Title: Tautomerase PptA (pptA), Escherichia coli

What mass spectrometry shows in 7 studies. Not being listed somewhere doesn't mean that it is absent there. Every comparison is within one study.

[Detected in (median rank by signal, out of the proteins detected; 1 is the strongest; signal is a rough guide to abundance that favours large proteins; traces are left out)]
  cultured cells: rank 1300 of 2500 (5 studies, 950 to 1600)

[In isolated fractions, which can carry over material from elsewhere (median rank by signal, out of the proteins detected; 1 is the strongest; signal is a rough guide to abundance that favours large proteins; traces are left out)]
  cultured cells, insoluble fraction: rank 550 of 2100 (1 study)

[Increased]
  Escherichia coli K-12 MG1655 cultures | lon E240K suppressor vs rnpA49 parent, both at 40 C | 4x (n=2)
  Escherichia coli K-12 MG1655 cultures | 5x rnpA49 amplification vs rnpA49 parent, both at 40 C | 4.1x (n=2)

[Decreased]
  soluble fraction of E. coli delta metC cells grown in minimal medium to stationary phase | Resc4 expression vs natural metC expression | 2.9x (n=3)